## Homo sapiens CMTR2, Cap-specific mRNA (nucleoside-2'-O-)-methyltransferase 2

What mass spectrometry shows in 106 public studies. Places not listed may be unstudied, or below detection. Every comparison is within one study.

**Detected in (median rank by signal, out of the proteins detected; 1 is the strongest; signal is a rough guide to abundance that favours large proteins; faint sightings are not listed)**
  LS180 cells | no. 3000 of 11000 (1 study)
  colorectal cancer organoids | no. 2500 of 6400 (1 study)
  RKO cells | no. 2700 of 7000 (5 studies, 2000 to 3400)
  SK-BR-3 cells | no. 2400 of 5600 (1 study)
  SCaBER cells | no. 2400 of 5400 (1 study)
  NCI-H1568 cells | no. 2900 of 7200 (1 study)
  SNU-C5 cells (Homo sapiens with Escherichia coli) | no. 3500 of 9100 (1 study)
  SNU-C5 cells | no. 3400 of 8000 (1 study)
  Panc 10.05 cells | no. 2800 of 5500 (1 study)
  melanoma cells | no. 3400 of 7400 (1 study)
  HaCaT cells (Homo sapiens with Human alphaherpesvirus 1) | no. 3200 of 6600 (1 study)
  MDA-MB-231-LM2 cells | no. 3000 of 5600 (1 study)
  MDA-MB-468 cells | no. 3700 of 8200 (2 studies, 2000 to 5300)
  BT-20 cells | no. 3600 of 8100 (1 study)
  cultured breast cell line | no. 3400 of 6900 (1 study)
  intestinal organoid monolayers (Homo sapiens with microbial community) | no. 3300 of 6300 (1 study)
  intestinal organoid monolayers | no. 3400 of 6300 (1 study)
  MM.1S cells | no. 4100 of 8300 (1 study)
  NCI-H2030 cells | no. 3600 of 6200 (1 study)
  HCT116 cells | no. 4300 of 8300 (6 studies, 3400 to 4900)
  iPSC-derived microglia | no. 3800 of 6500 (1 study)
  ovarian clear cell carcinoma cells | no. 3800 of 6100 (1 study)
  EA.hy926 cells | no. 4300 of 7900 (2 studies, 4100 to 4500)
  AML cells | no. 3900 of 6600 (1 study)
  BT-474 cells | no. 3800 of 6100 (3 studies, 1600 to 5600)
  microglia | no. 4100 of 7200 (1 study)
  kidney tubular epithelial cells | no. 4700 of 9200 (1 study)
  kidney | no. 4000 of 6400 (1 study)
  JJN-3 cells | no. 4700 of 8400 (1 study)
  A431 cells | no. 4500 of 7900 (1 study)
  K562 cells | no. 4300 of 7300 (5 studies, 960 to 5200)
  GP2d cells | no. 4000 of 6200 (1 study)
  HaCaT cells | no. 4600 of 8100 (2 studies, 3200 to 6100)
  dermal microvascular endothelial cells | no. 4100 of 6500 (1 study)
  OE33 cells | no. 3800 of 5500 (1 study)
  fibroblasts (Homo sapiens with Human betaherpesvirus 5) | no. 4300 of 6900 (1 study)
  LS174T cells | no. 4000 of 6000 (1 study)
  A549 cells | no. 4700 of 8100 (3 studies, 4000 to 5600)
  HT-29 cells | no. 4800 of 8300 (4 studies, 2800 to 5800)
  Calu-3 cells (Homo sapiens with Severe acute respiratory syndrome coronavirus 2) | no. 4600 of 7500 (2 studies, 4200 to 5000)
  SUM159PT cells | no. 4200 of 6400 (3 studies, 2300 to 5000)
  PSN1 cells | no. 5000 of 8900 (1 study)
  D283 Med cells | no. 5200 of 9600 (1 study)
  1321N1 cells | no. 5500 of 11000 (1 study)
  cultured cancer cells | no. 4900 of 8300 (1 study)
  MIA PaCa-2 cells | no. 4700 of 7800 (2 studies, 4600 to 4800)
  SW620 cells | no. 4400 of 6800 (3 studies, 3900 to 4600)
  glioblastoma cells | no. 5000 of 8700 (2 studies, 4200 to 5800)
  U2OS cells | no. 5000 of 8700 (3 studies, 3600 to 6700)
  Jurkat cells | no. 4700 of 7600 (6 studies, 3100 to 5600)
  NALM-6 cells | no. 4900 of 8100 (1 study)
  organotypic epidermis | no. 4500 of 6700 (1 study)
  A375 cells | no. 5000 of 8500 (2 studies, 4600 to 5500)
  HEK293 cells | no. 5100 of 8700 (3 studies, 4600 to 5400)
  foreskin fibroblasts | no. 5200 of 8800 (1 study)
  SW480 cells | no. 4900 of 7900 (1 study)
  H441 cells | no. 4900 of 7600 (1 study)
  LS1034 cells | no. 5000 of 7900 (1 study)
  DLD-1 cells | no. 5400 of 9300 (2 studies, 5000 to 5800)
  BLM cells | no. 5100 of 7700 (1 study)
  lymphoma cell lines | no. 5500 of 9100 (1 study)
  MCF7 cells | no. 5200 of 8200 (4 studies, 3600 to 5500)
  NCI-H929 cells | no. 5400 of 8500 (1 study)
  iPSC-derived dopaminergic neurons | no. 5400 of 8800 (1 study)
  induced pluripotent stem cells | no. 5200 of 7900 (1 study)
  SK-MEL-147 cells | no. 5200 of 8000 (1 study)
  embryoid bodies | no. 5700 of 8900 (1 study)
  NCI-H1975 cells | no. 5400 of 7900 (1 study)
  HMC3 cells | no. 5500 of 8200 (1 study)
  LPS141 cells | no. 5600 of 8200 (1 study)
  SK-MEL-28 cells | no. 6500 of 11000 (1 study)
  LNCaP cells | no. 5900 of 8800 (1 study)
  SH-SY5Y cells | no. 6100 of 9400 (1 study)
  HT-1080 cells | no. 5900 of 8500 (2 studies, 5600 to 6200)
  prostate cancer cells | no. 6400 of 9600 (1 study)
  Mast97 cells | no. 6100 of 8700 (1 study)
  iPSC-derived macrophages | no. 6400 of 9100 (1 study)
  Huh7 cells | no. 7000 of 11000 (1 study)

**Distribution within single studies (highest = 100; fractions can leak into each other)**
  BT-20 cells 100, MCF7 cells 69, SUM149PT cells 63, HCC1419 cells 62, down to MDA-MB-157 cells 47
  RKO cells 100, HT-29 cells 69, induced pluripotent stem cells 16
  Panc 10.05 cells 100, AsPC-1 cells 31, MIA PaCa-2 cells 29, HPAC cells 10, down to PANC-1 cells 4

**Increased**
  DZNep vs vehicle, mock-infected, in human A549-ACE2 cells: 1.7x (n=4)
  DZNep vs vehicle, SARS-CoV infected, in human A549-ACE2 cells: 1.7x (n=4)
  DZNep vs vehicle, SARS-CoV-2 infected, in human A549-ACE2 cells: 1.5x (n=4)
  DZNep vs vehicle, mock-infected, in primary normal human bronchial epithelial cells (NHBE) grown in culture: 1.7x (n=6)
  DZNep vs vehicle, SARS-CoV infected, in primary normal human bronchial epithelial cells (NHBE) grown in culture: 2.1x (n=6)
  DZNep vs vehicle, SARS-CoV-2 infected, in primary normal human bronchial epithelial cells (NHBE) grown in culture: 1.8x (n=6)
  SARS-CoV-2 infection (24 h) vs mock, in human Calu-3 cells: 1.4x (n=3)
  embryoid body differentiation vs undifferentiated stem cells, in embryoid bodies differentiated from human HS980 embryonic stem cells vs human HS980 embryonic stem cells: 1.6x (n=3)
  gefitinib-resistant HCC827/GR vs parental HCC827, in human HCC827 lung adenocarcinoma cells: 1.8x (n=3)
  day 2 vs day 0 of neuronal differentiation, in H9 human embryonic stem cells differentiating into induced neurons by NGN2 induction: 1.4x (n=2)
  day 4 vs day 0 of neuronal differentiation, in H9 human embryonic stem cells differentiating into induced neurons by NGN2 induction: 1.8x (n=2)
  day 6 vs day 0 of neuronal differentiation, in H9 human embryonic stem cells differentiating into induced neurons by NGN2 induction: 2.1x (n=2)
  day 8 vs day 0 of neuronal differentiation, in H9 human embryonic stem cells differentiating into induced neurons by NGN2 induction: 2x (n=2); this study has 2 more such comparisons
  day 17 of differentiation vs day 0, in human induced pluripotent stem cells differentiated into keratinocytes in culture: 3.4x (n=5)
  FGF4 (24 h) vs control, in human MCF-7 breast cancer cells: 2.2x (n=3)
  day 18 vs day 0 of neuronal induction, 2D culture, in human ReNcell neural stem cells differentiated into neurons: 1.4x (n=2)
  48 h after enzymatic dissociation vs undissociated monolayer, in human induced pluripotent stem cell-derived retinal pigment epithelium monolayers: 1.3x (n=3)
  SW620 vs SW480 cells, in human SW620 colorectal adenocarcinoma cells vs human SW480 colorectal adenocarcinoma cells: 1.4x (n=3)

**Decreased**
  20 µM E2 vs untreated, in human BT474 breast cancer cells: 1.6x (n=4)
  polychromatophilic stage vs late basophilic stage, in FACS-sorted erythroid cells from in vitro differentiation of human CD34+ hematopoietic stem and progenitor cells: 2.7x (n=4)
  hypoxia (1% O2, 1 week) vs normoxia (21% O2), in human HEK293 wild-type cells: 1.7x (n=3)
  doxycycline-induced SPG7 E409Q vs uninduced (DMSO), in human HEK cells with inducible His-tagged SPG7: 1.9x (n=5)
  DMAC1 knockout vs wild type, in human HEK293T cells: 2.1x (n=3)
  FOXRED1 knockout vs wild type, in human HEK293T cells: 2.5x (n=3)
  NDUFA8 knockout vs wild type, in human HEK293T cells: 2.7x (n=3)
  NDUFAF1 knockout vs wild type, in human HEK293T cells: 3.1x (n=3); this study has 2 more such comparisons
  Inflachromene (5 days) vs untreated, in proliferative early-passage human IMR90 lung fibroblasts: 1.7x (n=3)
  DMAG-17 (3 days) vs untreated, in proliferative early-passage human IMR90 lung fibroblasts: 2.2x (n=3)
  compound T (48 h) vs DMSO, in human LNCaP cells: 2x (n=3)
  long-term estrogen-deprived (LTED) vs parental, both serum-starved and unstimulated, in human MCF7 breast cancer cells: 1.9x (n=3)
  radioresistant OE33R vs parental radiosensitive OE33P, in human OE33 oesophageal adenocarcinoma cells: 2.1x (n=4)
  500 nM brequinar (7 days) vs DMSO, in human PaTu-8902 pancreatic cancer cells: 1.6x (n=3)
  5 uM brequinar (7 days) vs DMSO, in human PaTu-8902 pancreatic cancer cells: 1.9x (n=3)
  EL133 vs DMSO, in human U2OS cells: 2.2x (n=4)

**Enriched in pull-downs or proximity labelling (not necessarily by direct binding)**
  5' cap0 dsRNA vs 5' hydroxyl dsRNA, in nucleic acid affinity pull-downs from lysates of human THP-1 cells: quantified only in dsRNA-CAP0 (n=4)

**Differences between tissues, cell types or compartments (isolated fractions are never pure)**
  HT-29 cells vs iPSCs, in Homo sapiens: 4.3x higher (n=3)
  RKO cells vs iPSCs, in Homo sapiens: 6.1x higher (n=3)